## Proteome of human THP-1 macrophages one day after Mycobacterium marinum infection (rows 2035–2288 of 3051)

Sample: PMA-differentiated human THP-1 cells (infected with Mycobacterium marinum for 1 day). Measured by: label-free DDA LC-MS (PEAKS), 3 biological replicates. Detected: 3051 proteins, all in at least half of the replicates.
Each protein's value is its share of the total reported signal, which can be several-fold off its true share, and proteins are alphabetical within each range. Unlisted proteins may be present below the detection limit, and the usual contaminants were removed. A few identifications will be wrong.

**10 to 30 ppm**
- ATP-binding cassette sub-family F member 2 (ABCF2)
- Short-chain specific acyl-CoA dehydrogenase, mitochondrial (ACADS)
- Peroxisomal acyl-coenzyme A oxidase 1 (ACOX1)
- Protein argonaute-2 (AGO2)
- A-kinase anchor protein 8-like (AKAP8L)
- Aldo-keto reductase family 1 member B1 (AKR1B1)
- Mitochondrial 10-formyltetrahydrofolate dehydrogenase (ALDH1L2)
- Ankyrin repeat and SAM domain-containing protein 1A (ANKS1A)
- AP-3 complex subunit sigma-1 (AP3S1)
- DCC-interacting protein 13-alpha (APPL1)
- Arf-GAP with Rho-GAP domain, ANK repeat and PH domain-containing protein 1 (ARAP1)
- ADP-ribosylation factor 5 (ARF5)
- ADP-ribosylation factor GTPase-activating protein 1 (ARFGAP1)
- Arfaptin-1 (ARFIP1)
- E3 ubiquitin-protein ligase ARIH1 (ARIH1)
- ADP-ribosylation factor-like protein 1 (ARL1)
- Beta-arrestin-1 (ARRB1)
- Beta-arrestin-2 (ARRB2)
- Arf-GAP with SH3 domain, ANK repeat and PH domain-containing protein 1 (ASAP1)
- Outer mitochondrial transmembrane helix translocase (ATAD1)
- Autophagy-related protein 16-1 (ATG16L1)
- V-type proton ATPase subunit S1 (ATP6AP1)
- BAR/IMD domain-containing adapter protein 2 (BAIAP2)
- BRCA2 and CDKN1A-interacting protein (BCCIP)
- Bcl-2-like protein 13 (BCL2L13)
- Ribosome biogenesis protein BOP1 (BOP1)
- Bromodomain-containing protein 4 (BRD4)
- Myeloid cell surface antigen CD33 (CD33)
- CD82 antigen (CD82)
- Parafibromin (CDC73)
- Charged multivesicular body protein 6 (CHMP6)
- Calcineurin B homologous protein 1 (CHP1)
- Cytosolic iron-sulfur assembly component 2B (CIAO2B)
- CDGSH iron-sulfur domain-containing protein 1 (CISD1)
- Clustered mitochondria protein homolog (CLUH)
- Cleavage stimulation factor subunit 1 (CSTF1)
- Cleavage stimulation factor subunit 3 (CSTF3)
- Cytochrome b5 (CYB5A)
- Small ribosomal subunit protein mS29 (DAP3)
- Dynactin subunit 3 (DCTN3)
- DENN domain-containing protein 3 (DENND3)
- Diacylglycerol O-acyltransferase 1 (DGAT1)
- Delta(24)-sterol reductase (DHCR24)
- Short-chain dehydrogenase/reductase 3 (DHRS3)
- DnaJ homolog subfamily A member 3, mitochondrial (DNAJA3)
- ETS-related transcription factor Elf-1 (ELF1)
- Engulfment and cell motility protein 2 (ELMO2)
- Epidermal growth factor receptor substrate 15 (EPS15)
- Epidermal growth factor receptor substrate 15-like 1 (EPS15L1)
- Erlin-1 (ERLIN1)
- Ethanolamine kinase 1 (ETNK1)
- Exocyst complex component 3 (EXOC3)
- Exosome complex component MTR3 (EXOSC6)
- FAS-associated factor 1 (FAF1)
- Oxaloacetate tautomerase FAHD2A, mitochondrial (FAHD2A)
- Putative high affinity immunoglobulin gamma Fc receptor IB (FCGR1BP)
- IgG receptor FcRn large subunit p51 (FCGRT)
- Peptidyl-prolyl cis-trans isomerase FKBP8 (FKBP8)
- Protein farnesyltransferase/geranylgeranyltransferase type-1 subunit alpha (FNTA)
- Ferritin light chain (FTL)
- Golgi-specific brefeldin A-resistance guanine nucleotide exchange factor 1 (GBF1)
- Elongation factor G, mitochondrial (GFM1)
- ARF GTPase-activating protein GIT2 (GIT2)
- Golgi apparatus protein 1 (GLG1)
- Mannose-1-phosphate guanylyltransferase regulatory subunit alpha (GMPPA)
- G-protein-signaling modulator 3 (GPSM3)
- Glutamate-rich WD repeat-containing protein 1 (GRWD1)
- General transcription factor IIF subunit 1 (GTF2F1)
- Guanylate kinase (GUK1)
- Beta-glucuronidase (GUSB)
- 5'-deoxynucleotidase HDDC2 (HDDC2)
- E3 ISG15--protein ligase HERC5 (HERC5)
- 3-hydroxyisobutyryl-CoA hydrolase, mitochondrial (HIBCH)
- High mobility group nucleosome-binding domain-containing protein 5 (HMGN5)
- Histamine N-methyltransferase (HNMT)
- Huntingtin-interacting protein K (HYPK)
- NF-kappa-B essential modulator (IKBKG)
- Interferon regulatory factor 3 (IRF3)
- Jupiter microtubule associated homolog 1 (JPT1)
- Jupiter microtubule associated homolog 2 (JPT2)
- BTB/POZ domain-containing protein KCTD12 (KCTD12)
- Importin subunit alpha-4 (KPNA3)
- Kynurenine--oxoglutarate transaminase 3 (KYAT3)
- La-related protein 1 (LARP1)
- Inner nuclear membrane protein Man1 (LEMD3)
- Lysosomal acid lipase/cholesteryl ester hydrolase (LIPA)
- Leucyl-cystinyl aminopeptidase (LNPEP)
- Lipoma-preferred partner (LPP)
- Leucine-rich repeat and calponin homology domain-containing protein 4 (LRCH4)
- U6 snRNA-associated Sm-like protein LSm2 (LSM2)
- Methylcrotonoyl-CoA carboxylase subunit alpha, mitochondrial (MCCC1)
- Methylcrotonoyl-CoA carboxylase beta chain, mitochondrial (MCCC2)
- LRP chaperone MESD (MESD)
- MICOS complex subunit MIC10 (MICOS10)
- Protein MIX23 (MIX23)
- Mannose-6-phosphate isomerase (MPI)
- Double-strand break repair protein MRE11 (MRE11)
- Large ribosomal subunit protein bL28m (MRPL28)
- Large ribosomal subunit protein mL46 (MRPL46)
- Large ribosomal subunit protein mL53 (MRPL53)
- Large ribosomal subunit protein mL54 (MRPL54)
- Macrophage scavenger receptor types I and II (MSR1)
- Methylenetetrahydrofolate reductase (NADPH) (MTHFR)
- Metaxin-1 (MTX1)
- Myeloid differentiation primary response protein MyD88 (MYD88)
- MYG1 exonuclease (MYG1)
- NAD kinase (NADK)
- RNA cytidine acetyltransferase (NAT10)
- Nuclear receptor coactivator 5 (NCOA5)
- NADH dehydrogenase [ubiquinone] 1 beta subcomplex subunit 9 (NDUFB9)
- Serine/threonine-protein kinase Nek6 (NEK6)
- Negative elongation factor B (NELFB)
- Neurolysin, mitochondrial (NLN)
- Nucleolar complex protein 2 homolog (NOC2L)
- Nucleolar protein 6 (NOL6)
- Nucleoplasmin-3 (NPM3)
- NSFL1 cofactor p47 (NSFL1C)
- Nuclear ubiquitous casein and cyclin-dependent kinase substrate 1 (NUCKS1)
- NudC domain-containing protein 2 (NUDCD2)
- Nuclear pore complex protein Nup214 (NUP214)
- Nucleoporin p54 (NUP54)
- OTU domain-containing protein 4 (OTUD4)
- Esterase OVCA2 (OVCA2)
- Oxidation resistance protein 1 (OXR1)
- Pannexin-1 (PANX1)
- Protein PAT1 homolog 1 (PATL1)
- Protein PAXX (PAXX)
- Poly(rC)-binding protein 3 (PCBP3)
- Protein RRP5 homolog (PDCD11)
- Pyruvate dehydrogenase protein X component, mitochondrial (PDHX)
- Protein disulfide-isomerase A5 (PDIA5)
- Pyroglutamyl-peptidase 1 (PGPEP1)
- PIH1 domain-containing protein 1 (PIH1D1)
- 5'-3' exonuclease PLD4 (PLD4)
- Pleckstrin homology domain-containing family A member 2 (PLEKHA2)
- Polymerase delta-interacting protein 2 (POLDIP2)
- Protein phosphatase 1A (PPM1A)
- Serine/threonine-protein phosphatase PP1-gamma catalytic subunit (PPP1CC)
- Serine/threonine-protein phosphatase 1 regulatory subunit 10 (PPP1R10)
- Serine/threonine-protein phosphatase 4 catalytic subunit (PPP4C)
- Serine/threonine-protein phosphatase 4 regulatory subunit 2 (PPP4R2)
- Serine/threonine-protein phosphatase 6 catalytic subunit (PPP6C)
- Guanine nucleotide-exchange factor SEC12 (PREB)
- Phosphoribosyl pyrophosphate synthase-associated protein 2 (PRPSAP2)
- Proteasome subunit beta type-5 (PSMB5)
- Phosphoserine phosphatase (PSPH)
- Serine/threonine-protein phosphatase 2A activator (PTPA)
- Tyrosine-protein phosphatase non-receptor type 23 (PTPN23)
- Peptidyl-tRNA hydrolase 2, mitochondrial (PTRH2)
- Uncharacterized protein FLJ45252 (Q6ZSR9)
- Rab3 GTPase-activating protein catalytic subunit (RAB3GAP1)
- Rab GTPase-activating protein 1-like (RABGAP1L)
- DNA repair protein RAD50 (RAD50)
- Ras-related protein Ral-B (RALB)
- RNA-binding protein 10 (RBM10)
- RNA-binding protein 12B (RBM12B)
- Reticulocalbin-2 (RCN2)
- Regulator of G-protein signaling 10 (RGS10)
- GTP-binding protein Rheb (RHEB)
- E3 ubiquitin-protein ligase RING1 (RING1)
- Receptor-interacting serine/threonine-protein kinase 1 (RIPK1)
- Rho-associated protein kinase 1 (ROCK1)
- Ribosomal protein uL30-like (RPL7L1)
- Small ribosomal subunit protein eS4, Y isoform 2 (RPS4Y2)
- Protein S100-A8 (S100A8)
- Protein S100-A9 (S100A9)
- Ribosome maturation protein SBDS (SBDS)
- Protein SCO2 homolog, mitochondrial (SCO2)
- Protein transport protein Sec16A (SEC16A)
- Selenoprotein F (SELENOF)
- Splicing factor 3A subunit 2 (SF3A2)
- Shiftless antiviral inhibitor of ribosomal frameshifting protein (SHFL)
- Superkiller complex protein 8 (SKIC8)
- Mitochondrial glutamate carrier 1 (SLC25A22)
- Zinc transporter 7 (SLC30A7)
- SWI/SNF-related matrix-associated actin-dependent regulator of chromatin subfamily E member 1 (SMARCE1)
- U5 small nuclear ribonucleoprotein 40 kDa protein (SNRNP40)
- Sorting nexin-27 (SNX27)
- Maspardin (SPG21)
- Serine/threonine-protein kinase 4 (STK4)
- Transcription elongation factor SPT6 (SUPT6H)
- TATA-binding protein-associated factor 2N (TAF15)
- Tubulin-specific chaperone D (TBCD)
- F-box-like/WD repeat-containing protein TBL1XR1 (TBL1XR1)
- THO complex subunit 2 (THOC2)
- Translation machinery-associated protein 7 (TMA7)
- Thiol S-methyltransferase TMT1A (TMT1A)
- Target of EGR1 protein 1 (TOE1)
- Three-prime repair exonuclease 1 (TREX1)
- Protein unc-45 homolog A (UNC45A)
- Ubiquitin carboxyl-terminal hydrolase 10 (USP10)
- Utrophin (UTRN)
- Vesicle-associated membrane protein 7 (VAMP7)
- Vacuolar protein sorting-associated protein 4A (VPS4A)
- WASH complex subunit 5 (WASHC5)
- WD repeat-containing protein 43 (WDR43)
- WD repeat-containing protein 82 (WDR82)
- Exportin-5 (XPO5)
- Tyrosine--tRNA ligase, mitochondrial (YARS2)
- DBIRD complex subunit ZNF326 (ZNF326)
- E3 ubiquitin-protein ligase ZNRF2 (ZNRF2)
- Zinc finger Ran-binding domain-containing protein 2 (ZRANB2)

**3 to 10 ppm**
- Cytosolic acyl coenzyme A thioester hydrolase (ACOT7)
- Disintegrin and metalloproteinase domain-containing protein 17 (ADAM17)
- Brefeldin A-inhibited guanine nucleotide-exchange protein 1 (ARFGEF1)
- Tyrosine-protein kinase BAZ1B (BAZ1B)
- 2-oxoisovalerate dehydrogenase subunit beta, mitochondrial (BCKDHB)
- Uncharacterized protein C1orf50 (C1orf50)
- Cullin-1 (CUL1)
- DCN1-like protein 1 (DCUN1D1)
- Protein DDI1 homolog 2 (DDI2)
- Probable ATP-dependent RNA helicase DDX60 (DDX60)
- Dihydrofolate reductase (DHFR)
- Protein dpy-30 homolog (DPY30)
- Ribosomal RNA small subunit methyltransferase NEP1 (EMG1)
- Exocyst complex component 4 (EXOC4)
- Ferritin heavy chain (FTH1)
- Cyclin-G-associated kinase (GAK)
- ADP-ribosylation factor-binding protein GGA1 (GGA1)
- G-rich sequence factor 1 (GRSF1)
- Haloacid dehalogenase-like hydrolase domain-containing 5 (HDHD5)
- Integrin alpha-V (ITGAV)
- Kinesin light chain 4 (KLC4)
- Galectin-3-binding protein (LGALS3BP)
- Protein max (MAX)
- Mitochondrial pyruvate carrier 2 (MPC2)
- Large ribosomal subunit protein uL15m (MRPL15)
- Large ribosomal subunit protein bL19m (MRPL19)
- Small ribosomal subunit protein mS35 (MRPS35)
- Unconventional myosin-XVIIIa (MYO18A)
- NEDD4-binding protein 1 (N4BP1)
- NADH dehydrogenase [ubiquinone] 1 alpha subcomplex subunit 6 (NDUFA6)
- GTPase NRas (NRAS)
- Prenylcysteine oxidase 1 (PCYOX1)
- Peroxisomal membrane protein 11B (PEX11B)
- DNA-directed RNA polymerase II subunit RPB3 (POLR2C)
- Protein phosphatase methylesterase 1 (PPME1)
- cAMP-dependent protein kinase catalytic subunit alpha (PRKACA)
- Serine/threonine-protein kinase PRP4 homolog (PRP4K)
- Ribose-phosphate pyrophosphokinase 2 (PRPS2)
- Protein PRRC1 (PRRC1)
- Ras-related protein Rab-43 (RAB43)
- Mitochondrial Rho GTPase 2 (RHOT2)
- Replication termination factor 2 (RTF2)
- SWI/SNF-related matrix-associated actin-dependent regulator of chromatin subfamily D member 2 (SMARCD2)
- Sorbitol dehydrogenase (SORD)
- Signal peptide peptidase-like 2A (SPPL2A)
- Tumor necrosis factor ligand superfamily member 10 (TNFSF10)
- Torsin-1B (TOR1B)
- Ubiquilin-2 (UBQLN2)
- Ubiquitin carboxyl-terminal hydrolase 39 (USP39)
- WD repeat and FYVE domain-containing protein 1 (WDFY1)
- Zinc finger CCCH domain-containing protein 15 (ZC3H15)
- AN1-type zinc finger protein 1 (ZFAND1)